## Homo sapiens CPO (Carboxypeptidase O)

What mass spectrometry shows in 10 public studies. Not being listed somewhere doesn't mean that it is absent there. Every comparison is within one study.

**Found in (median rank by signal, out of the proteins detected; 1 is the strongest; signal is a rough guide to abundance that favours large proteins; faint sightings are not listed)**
- feces (microbial community with Homo sapiens) [rank 120 of 180 (3 studies, 88 to 1200)]
- terminal ileum [rank 700 of 1500 (1 study)]
- intestine [rank 1400 of 2600 (1 study)]
- semen [rank 1300 of 1800 (1 study)]
- sperm [rank 2800 of 6800 (2 studies, 2400 to 3200)]
- ileum [rank 2300 of 3500 (1 study)]

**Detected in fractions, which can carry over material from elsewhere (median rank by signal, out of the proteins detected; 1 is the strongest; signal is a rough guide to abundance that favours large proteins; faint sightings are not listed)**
- wastewater, soluble fraction (Homo sapiens with Sus scrofa with Gallus gallus with Bos taurus with Rattus norvegicus with Mus musculus) [rank 150 of 620 (1 study)]

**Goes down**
- intestinal biopsies (ileum or colon) from newly diagnosed, treatment-naive patients and healthy controls | Crohn's disease vs healthy control | 2.1× (n=67)